## Akkermansia muciniphila Aspartate--tRNA(Asp/Asn) ligase (aspS)

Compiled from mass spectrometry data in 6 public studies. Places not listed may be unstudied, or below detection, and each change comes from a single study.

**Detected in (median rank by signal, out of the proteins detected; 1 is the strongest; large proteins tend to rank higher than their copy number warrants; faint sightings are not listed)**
- cultured cells | rank 110 of 1400 (4 studies, 32 to 150)
- feces (Mus musculus with Bacteroides caecimuris with Akkermansia muciniphila) | rank 1900 of 3900 (1 study)

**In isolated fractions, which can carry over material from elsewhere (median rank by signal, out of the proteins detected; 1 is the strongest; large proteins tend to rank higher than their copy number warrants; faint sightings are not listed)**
- cultured cells, extracellular vesicles | rank 150 of 1200 (1 study)
- cultured cells, EV-free supernatant | rank 250 of 1000 (1 study)

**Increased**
- feces of gnotobiotic mice colonized with Bacteroides caecimuris | added Akkermansia muciniphila vs Bacteroides caecimuris alone, in control mice | quantified only in wild type, +Akkermansia (n=6)
- feces of gnotobiotic mice colonized with Bacteroides caecimuris | added Akkermansia muciniphila vs Bacteroides caecimuris alone, in Hsp60-deleted mice | quantified only in Hsp60 deletion, +Akkermansia (n=6)